**RPS2 Small ribosomal subunit protein uS5 in Homo sapiens [P15880] (entries 1 to 287 of 1436)**

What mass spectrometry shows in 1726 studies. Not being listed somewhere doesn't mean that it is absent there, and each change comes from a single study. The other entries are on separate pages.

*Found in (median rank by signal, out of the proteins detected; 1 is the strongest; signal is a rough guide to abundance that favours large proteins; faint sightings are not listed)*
- BT40 cells: no. 27 of 4600 (1 study)
- 293T cells (Homo sapiens with Severe acute respiratory syndrome coronavirus 2): no. 50 of 7600 (1 study)
- pericytes: no. 49 of 6500 (1 study)
- imBMEP-A cells: no. 41 of 3500 (1 study)
- BLM cells: no. 63 of 7700 (1 study)
- 143B cells: no. 49 of 4500 (1 study)
- SNU-423 cells: no. 63 of 6600 (1 study)
- iPSC-derived dopaminergic neurons: no. 73 of 8800 (1 study)
- SK-MEL-147 cells: no. 71 of 8000 (1 study)
- rectal cancer: no. 51 of 4000 (1 study)
- QBI-293 cells: no. 68 of 7000 (1 study)
- hematopoietic stem cells: no. 49 of 3500 (1 study)
- iPSC-derived astrocytes (Homo sapiens with JC polyomavirus): no. 73 of 7600 (1 study)
- lymphoma cell lines: no. 83 of 9100 (1 study)
- Flp-In T-REx 293 cells: no. 81 of 8300 (1 study)
- LS1034 cells: no. 80 of 7900 (1 study)
- MD55A3 cells: no. 80 of 7700 (1 study)
- 1321N1 cells: no. 95 of 11000 (1 study)
- HT-1080 cells: no. 65 of 5000 (5 studies, 30 to 200)
- LS180 cells: no. 96 of 11000 (1 study)
- HEK293A cells: no. 64 of 4400 (1 study)
- CD8+ CAR-T cells: no. 79 of 6400 (1 study)
- SiHa cells (Homo sapiens with Human papillomavirus type 16): no. 62 of 3900 (1 study)
- trophectoderm-like cells: no. 92 of 8600 (1 study)
- SD-1 cells: no. 76 of 5700 (1 study)
- Hep3B2.1-7 cells: no. 84 of 6600 (1 study)
- 293T cells: no. 77 of 5400 (2 studies, 46 to 110)
- HAP1 cells: no. 88 of 7000 (12 studies, middle half 78 to 140)
- HEK293 Flp-In cells: no. 97 of 8400 (1 study)
- iPSC-derived midbrain progenitor cells: no. 87 of 6700 (1 study)
- OECM-1 cells: no. 88 of 6700 (1 study)
- H1792 cells: no. 58 of 2900 (1 study)
- Ramos cells: no. 73 of 4500 (5 studies, 42 to 140)
- neuroepithelial stem cells: no. 62 of 3200 (1 study)
- hTERT RPE-1 cells: no. 93 of 7100 (3 studies, 71 to 170)
- low-grade serous ovarian carcinoma cell lines: no. 82 of 5500 (1 study)
- SCC61 cells: no. 64 of 3300 (1 study)
- OCI-AML2 cells: no. 81 of 5200 (2 studies, 42 to 120)
- lung adenocarcinoma cells: no. 84 of 5600 (3 studies, 74 to 170)
- LUHMES cells: no. 77 of 4700 (2 studies, 55 to 99)
- Calu-3 cells: no. 100 of 7400 (2 studies, 93 to 110)
- A549 cells (Homo sapiens with Simian adenovirus Y25 with Severe acute respiratory syndrome coronavirus 2): no. 93 of 6400 (1 study)
- JeKo-1 cells: no. 87 of 5500 (1 study)
- SK-MEL-2 cells: no. 95 of 6600 (1 study)
- D283 Med cells: no. 120 of 9600 (1 study)
- limbal epithelial stem cells: no. 77 of 4100 (1 study)
- NCI-H2030 cells: no. 92 of 5600 (2 studies, 74 to 110)
- MUTZ-3 cells: no. 79 of 4200 (1 study)
- MelJuSo cells: no. 87 of 5000 (2 studies, 72 to 100)
- LPS141 cells: no. 100 of 6600 (1 study)
- Flp-In 293 cells: no. 110 of 7700 (1 study)
- JSQ-3 cells: no. 71 of 3300 (1 study)
- OCI-AML3 cells: no. 82 of 4300 (3 studies, 63 to 190)
- ovarian clear cell carcinoma cells: no. 99 of 6100 (1 study)
- MV4-11 cells: no. 100 of 6300 (6 studies, 68 to 190)
- iPSC-derived cardiac cells: no. 100 of 6800 (1 study)
- liver sinusoidal endothelial cells: no. 100 of 6800 (1 study)
- HMy2.C1R cells: no. 110 of 7700 (1 study)
- HFFF-TERT fibroblasts (Homo sapiens with human cytomegalovirus): no. 97 of 5800 (1 study)
- OSU-CLL cells: no. 38 of 840 (1 study)
- SK-MEL-28 cells: no. 110 of 7000 (2 studies, 96 to 120)
- nasal epithelium ALI culture (Homo sapiens with Severe acute respiratory syndrome coronavirus 2): no. 87 of 4300 (1 study)
- fibroblasts (Homo sapiens with human cytomegalovirus): no. 110 of 6600 (1 study)
- A375 cells: no. 100 of 5600 (16 studies, middle half 84 to 140)
- pericytes (Homo sapiens with Human immunodeficiency virus 1 with Severe acute respiratory syndrome coronavirus 2): no. 110 of 6500 (1 study)
- KM12C cells: no. 110 of 6800 (1 study)
- differentiated neural progenitor cells: no. 100 of 5900 (1 study)
- DAOY cells: no. 100 of 5900 (2 studies, 77 to 130)
- pericytes (Homo sapiens with Severe acute respiratory syndrome coronavirus 2): no. 110 of 6500 (1 study)
- dermal microvascular endothelial cells: no. 110 of 6700 (2 studies, 75 to 150)
- cytotrophoblast progenitor cells: no. 74 of 2900 (1 study)
- PSN1 cells: no. 130 of 8900 (1 study)
- A549-ACE2 cells: no. 100 of 5700 (3 studies, 97 to 160)
- ChiPS4 cells: no. 86 of 3900 (1 study)
- HEL cells: no. 100 of 5500 (1 study)
- SeAx cells: no. 82 of 3500 (1 study)
- ES-2 cells: no. 97 of 4800 (1 study)
- SaOS-2 cells: no. 120 of 7000 (1 study)
- cultured cancer cells: no. 130 of 8300 (1 study)
- A673 cells: no. 110 of 5900 (2 studies, 80 to 140)
- KM12SM cells: no. 120 of 6700 (1 study)
- LN-18 cells: no. 68 of 2300 (1 study)
- tumor pericytes: no. 110 of 5600 (1 study)
- TIG-3 cells: no. 120 of 6700 (1 study)
- HFFF2 cells (Homo sapiens with Human betaherpesvirus 5): no. 120 of 6800 (1 study)
- gastric cancer cell lines: no. 120 of 7500 (1 study)
- pancreas: no. 87 of 3600 (6 studies, 59 to 220)
- valve interstitial cells: no. 130 of 7600 (1 study)
- EOL-1 cells: no. 110 of 5900 (1 study)
- SK-HEP-1 cells: no. 89 of 3600 (1 study)
- GAMG cells: no. 120 of 7000 (2 studies, 97 to 150)
- SKM-1 cells: no. 120 of 6000 (1 study)
- A2780 cells: no. 120 of 6100 (4 studies, 87 to 320)
- A431 cells: no. 120 of 6200 (4 studies, 76 to 190)
- nasal epithelium ALI culture: no. 98 of 4300 (1 study)
- A549 cells (Homo sapiens with Influenza A virus): no. 130 of 7100 (4 studies, 100 to 190)
- Caco-2 cells: no. 100 of 4500 (7 studies, 27 to 330)
- A549-ACE2 cells (Homo sapiens with Severe acute respiratory syndrome-related coronavirus): no. 110 of 5700 (1 study)
- Calu-3 cells (Homo sapiens with Severe acute respiratory syndrome coronavirus 2): no. 130 of 7400 (4 studies, 68 to 330)
- induced pluripotent stem cells: no. 130 of 7000 (20 studies, middle half 100 to 200)
- A549-ACE2 cells (Homo sapiens with Severe acute respiratory syndrome coronavirus 2): no. 120 of 5700 (3 studies, 110 to 160)
- CD4+ CAR-T cells: no. 110 of 5100 (1 study)
- KG-1 cells: no. 120 of 6000 (1 study)
- HEL92.1.7 cells: no. 120 of 5800 (1 study)
- AC16 cells: no. 120 of 6500 (2 studies, 88 to 160)
- brain endothelial cells: no. 140 of 8500 (1 study)
- HT-29 cells: no. 130 of 7100 (6 studies, 57 to 1100)
- GP2d cells: no. 120 of 6200 (1 study)
- Huh7 xenograft tumor (Homo sapiens with Mus musculus): no. 100 of 4400 (1 study)
- AGS cells: no. 110 of 5300 (3 studies, 96 to 120)
- BJ-5ta cells: no. 120 of 6400 (1 study)
- Panc 10.05 cells: no. 120 of 5500 (1 study)
- NT2-D1 cells: no. 110 of 4800 (1 study)
- BE(2)-C cells: no. 120 of 5400 (2 studies, 100 to 130)
- OV81.2 cells: no. 130 of 7200 (1 study)
- LNCaP AI cells: no. 130 of 6700 (1 study)
- Merkel cell carcinoma xenograft tumor (Homo sapiens with Mus musculus): no. 160 of 11000 (1 study)
- Huh7 cells (Homo sapiens with MERS coronavirus): no. 130 of 6900 (1 study)
- THP-1 cells (Homo sapiens with Semliki Forest virus): no. 110 of 4900 (1 study)
- OKF6/TERT1 cells: no. 100 of 4100 (1 study)
- kidney endothelial cells: no. 150 of 8500 (1 study)
- olfactory neuroepithelial cells: no. 87 of 2900 (1 study)
- SW480 cells: no. 130 of 6500 (9 studies, middle half 110 to 150)
- jejunal enteroids: no. 130 of 6700 (1 study)
- SNU-C5 cells (Homo sapiens with Escherichia coli): no. 160 of 9100 (1 study)
- RKO cells: no. 120 of 5200 (9 studies, middle half 85 to 150)
- intrahepatic cholangiocarcinoma cell lines: no. 84 of 2700 (1 study)
- giant cell tumor of bone cells: no. 140 of 7000 (1 study)
- VL-17A cells: no. 130 of 6100 (1 study)
- A549 cells: no. 130 of 6200 (33 studies, middle half 98 to 260)
- UT-7 cells: no. 130 of 5900 (1 study)
- tumor: no. 130 of 6200 (1 study)
- exocrine pancreas: no. 130 of 5800 (2 studies, 100 to 150)
- urothelial cells (Homo sapiens with BK polyomavirus): no. 140 of 7500 (1 study)
- urothelial cells: no. 140 of 7500 (1 study)
- WM239A cells: no. 140 of 7200 (1 study)
- OCI cells: no. 89 of 2900 (1 study)
- SIG-M5 cells: no. 130 of 5800 (1 study)
- PLB-985 cells: no. 130 of 5900 (1 study)
- MOLM-13 cells: no. 120 of 4800 (4 studies, 72 to 1300)
- HEK293 cells: no. 120 of 5300 (54 studies, middle half 88 to 150)
- U1 cells (Homo sapiens with Human immunodeficiency virus 1): no. 140 of 6400 (1 study)
- H9 embryonic stem cells: no. 110 of 4600 (1 study)
- MRC-5 cells (Homo sapiens with Simian adenovirus Y25 with Severe acute respiratory syndrome coronavirus 2): no. 130 of 5900 (1 study)
- OCI-AML5 cells: no. 130 of 5900 (1 study)
- K562 cells: no. 130 of 5900 (24 studies, middle half 92 to 190)
- KCNR cells: no. 160 of 8700 (1 study)
- glioma stem cells: no. 140 of 7000 (3 studies, 89 to 230)
- NIH:OVCAR-3 cells: no. 120 of 4900 (1 study)
- IGROV1 cells: no. 120 of 5200 (1 study)
- differentiated neurons: no. 97 of 3200 (1 study)
- SW620 cells: no. 120 of 5000 (6 studies, 40 to 230)
- RCC4 cells: no. 140 of 6300 (1 study)
- SKOV3-IP1 cells: no. 140 of 6300 (1 study)
- CD4+CCR6+ T cells: no. 120 of 5000 (1 study)
- SK-N-BE(2) cells: no. 140 of 6600 (2 studies, 99 to 180)
- SH-SY5Y cells: no. 150 of 7100 (16 studies, middle half 130 to 210)
- iPSC-derived endothelial cells: no. 140 of 6700 (1 study)
- hCMEC/D3 cells: no. 130 of 5500 (2 studies, 110 to 150)
- Huh7 cells (Homo sapiens with Severe acute respiratory syndrome coronavirus 2): no. 130 of 5900 (2 studies, 94 to 180)
- RD cells: no. 150 of 7700 (2 studies, 130 to 180)
- iPSC-derived cardioids: no. 120 of 4600 (1 study)
- hepatic stellate cells: no. 140 of 6400 (1 study)
- Ewing sarcoma xenograft tumors (Homo sapiens with Mus musculus): no. 130 of 5600 (1 study)
- SNU-C5 cells: no. 160 of 8000 (1 study)
- A375R cells: no. 130 of 5600 (1 study)
- bone marrow mesenchymal stem cells: no. 110 of 4000 (3 studies, 46 to 140)
- HaCaT cells (Homo sapiens with Human alphaherpesvirus 1): no. 140 of 5800 (1 study)
- osteosarcoma cells: no. 150 of 7100 (1 study)
- mobilized peripheral blood CD34+ cells: no. 160 of 8300 (1 study)
- brainstem organoids: no. 99 of 3000 (1 study)
- HL-60 cells: no. 120 of 4600 (6 studies, 62 to 270)
- RPE1 cells: no. 100 of 3000 (5 studies, 87 to 140)
- MFM223 and MDA-MB-231 cells: no. 150 of 6900 (1 study)
- MM6 cells: no. 140 of 5900 (1 study)
- adipose-derived stem cells: no. 100 of 3100 (1 study)
- liver endothelial cells: no. 170 of 8400 (1 study)
- K029A cells: no. 150 of 6600 (1 study)
- HPNE cells: no. 94 of 2600 (2 studies, 89 to 99)
- T-REx-293 cells: no. 150 of 7100 (2 studies, 140 to 170)
- lung endothelial cells: no. 170 of 8500 (1 study)
- ME-1 cells: no. 140 of 5800 (1 study)
- SUM159PT cells: no. 140 of 5600 (6 studies, 92 to 170)
- THP-1 macrophages (Homo sapiens with Vaccinia virus): no. 160 of 7200 (1 study)
- renal proximal tubular epithelial cells (Homo sapiens with BK polyomavirus): no. 160 of 7500 (1 study)
- HepG2 cells: no. 140 of 5800 (21 studies, middle half 120 to 200)
- astrocytes (Homo sapiens with Severe acute respiratory syndrome coronavirus 2): no. 140 of 5600 (1 study)
- HEK293T cells (Homo sapiens with Severe acute respiratory syndrome coronavirus 2): no. 140 of 5200 (1 study)
- aortic endothelial cells: no. 150 of 6100 (2 studies, 140 to 160)
- triple-negative breast cancer cells: no. 91 of 2300 (1 study)
- TEX cells: no. 160 of 6800 (1 study)
- MDA-MB-231-LM2 cells: no. 140 of 5600 (1 study)
- embryo: no. 66 of 1200 (1 study)
- KG-1a cells: no. 150 of 6000 (1 study)
- AMO-1 cells: no. 120 of 3900 (2 studies, 96 to 150)
- ventricular zone: no. 98 of 2600 (1 study)
- MIA PaCa-2 cells: no. 140 of 5100 (13 studies, middle half 120 to 200)
- renal proximal tubular epithelial cells: no. 170 of 7500 (1 study)
- organotypic epidermis: no. 160 of 6700 (1 study)
- Caco-2 cells (Homo sapiens with Severe acute respiratory syndrome coronavirus 2): no. 140 of 5100 (4 studies, 31 to 280)
- HepAD38 cells: no. 130 of 4400 (1 study)
- NCH82 cells: no. 100 of 2600 (1 study)
- HCT116 cells: no. 140 of 5100 (34 studies, middle half 110 to 200)
- colorectal adenoma: no. 140 of 5200 (2 studies)
- blood outgrowth endothelial cells: no. 180 of 8300 (1 study)
- SW1463 cells: no. 180 of 8600 (1 study)
- MDA-MB-468 cells: no. 150 of 5600 (5 studies, 130 to 320)
- fibroblasts (Homo sapiens with Human betaherpesvirus 5): no. 160 of 6900 (1 study)
- transplanted colon organoids: no. 140 of 4700 (1 study)
- NCI-H1975 cells: no. 150 of 5500 (2 studies, 96 to 200)
- 22Rv1 cells: no. 140 of 5100 (9 studies, middle half 110 to 150)
- Mono-Mac-6 cells: no. 160 of 6000 (1 study)
- iPSC-derived podocytes: no. 120 of 3400 (1 study)
- ML-2 cells: no. 150 of 5800 (1 study)
- OVSAHO cells: no. 140 of 5000 (1 study)
- embryonic stem cells: no. 170 of 7100 (6 studies, 94 to 500)
- A431/CCKBR cells: no. 120 of 3500 (1 study)
- EGI-1 cells: no. 150 of 5800 (1 study)
- CD4+ T cells: no. 150 of 5200 (4 studies, 130 to 240)
- cancer cell lines: no. 170 of 6900 (2 studies, 150 to 190)
- CHP-212 cells: no. 89 of 1900 (1 study)
- gingival fibroblasts (Homo sapiens with Human alphaherpesvirus 1): no. 150 of 5200 (1 study)
- SQ20B cells: no. 120 of 3200 (1 study)
- breast cell lines: no. 99 of 2300 (1 study)
- T24 cells: no. 140 of 4400 (4 studies, 25 to 200)
- CD34+ hematopoietic stem/progenitor cells: no. 170 of 7000 (1 study)
- PC-3 cells: no. 160 of 5800 (10 studies, middle half 120 to 230)
- N/TERT-1 keratinocytes: no. 170 of 6900 (1 study)
- enteroids: no. 160 of 6300 (1 study)
- MAST109 cells: no. 190 of 8700 (1 study)
- N/TERT keratinocytes: no. 140 of 4700 (1 study)
- cholangiocytes: no. 180 of 7500 (1 study)
- iPSC-derived cardiomyocyte differentiation culture: no. 140 of 4400 (1 study)
- Mast97 cells: no. 190 of 8700 (1 study)
- leukemic stem/progenitor cells: no. 180 of 7800 (1 study)
- DLD-1 cells: no. 130 of 3800 (9 studies, middle half 120 to 150)
- DKFZ-BT40 cells: no. 160 of 5600 (1 study)
- Jurkat cells: no. 150 of 5000 (20 studies, middle half 97 to 230)
- MCF7 cells: no. 130 of 4100 (38 studies, middle half 120 to 210)
- melanoma: no. 180 of 7300 (3 studies, 120 to 270)
- cardiac endothelial cells: no. 190 of 8400 (1 study)
- pancreatic stroma: no. 94 of 2000 (1 study)
- SK-N-BE(2) cells (Homo sapiens with Human alphaherpesvirus 3): no. 160 of 5600 (1 study)
- Huh7 cells (Homo sapiens with SARS coronavirus): no. 170 of 6500 (1 study)
- MOLT-16 cells: no. 120 of 3400 (1 study)
- SET-2 cells: no. 160 of 5900 (1 study)
- peripheral blood leukemia cells: no. 160 of 5600 (3 studies, 150 to 230)
- medulloblastoma tumor: no. 190 of 8300 (1 study)
- HCC827 cells: no. 140 of 4500 (2 studies, 120 to 160)
- fibroblasts: no. 160 of 5700 (6 studies, 38 to 260)
- ovarian carcinoma: no. 140 of 4400 (1 study)
- HFFF-TERT fibroblasts (Homo sapiens with Vaccinia virus): no. 180 of 6900 (2 studies, 130 to 220)
- ovarian tumor: no. 180 of 7300 (3 studies, 140 to 290)
- CHLA-266 cells: no. 110 of 2700 (1 study)
- U-937 cells: no. 150 of 4900 (7 studies, 68 to 220)
- RS4;11 cells: no. 160 of 5800 (1 study)
- neural stem cells: no. 200 of 8400 (2 studies, 22 to 380)
- brain organoids (Homo sapiens with Oropouche virus): no. 160 of 5200 (1 study)
- NCI-H23 cells: no. 160 of 5400 (2 studies, 140 to 180)
- pancreatic duct-like organoids: no. 160 of 5200 (2 studies, 130 to 180)
- 1BR3-hTERT cells: no. 190 of 7400 (1 study)
- A1847 cells: no. 140 of 4400 (1 study)
- LS174T cells: no. 150 of 4700 (2 studies, 140 to 160)
- colon goblet cells: no. 180 of 6800 (1 study)
- HFFF-TERT fibroblasts (Homo sapiens with Human betaherpesvirus 5): no. 180 of 7000 (2 studies, 160 to 200)
- osteoblasts: no. 180 of 7100 (1 study)
- HFFF2 cells: no. 180 of 6700 (1 study)
- MOLT-4 cells: no. 160 of 5600 (2 studies, 65 to 260)
- ACHN cells: no. 130 of 3400 (1 study)
- kidney tubular epithelial cells: no. 210 of 9200 (1 study)
- pelvis: no. 160 of 5400 (1 study)
- SK-BR-3 cells: no. 170 of 5600 (3 studies, 140 to 690)
- HFFF-TERT fibroblasts: no. 180 of 6900 (2 studies, 130 to 240)
- C3A cells: no. 130 of 3400 (1 study)
- prostate cancer organoids: no. 190 of 7100 (1 study)
- iPSC-derived myoblasts: no. 170 of 5700 (1 study)
- HEK293T cells: no. 150 of 4700 (50 studies, middle half 110 to 210)
- HCCLM3 cells: no. 170 of 5800 (1 study)
- HUVEC: no. 180 of 6000 (7 studies, 100 to 340)
- OVCAR-8 cells: no. 180 of 6000 (3 studies, 110 to 200)
- OMM2.5 cells: no. 130 of 3400 (1 study)
- PL-21 cells: no. 170 of 5700 (1 study)
- IMR-90 cells: no. 200 of 7500 (1 study)
- MCF10A cells: no. 130 of 3400 (11 studies, middle half 110 to 160)
- intestinal epithelial cell monolayers: no. 170 of 5500 (1 study)
- OE19 cells: no. 130 of 3200 (1 study)
- Huh-7 Lunet cells: no. 120 of 2700 (1 study)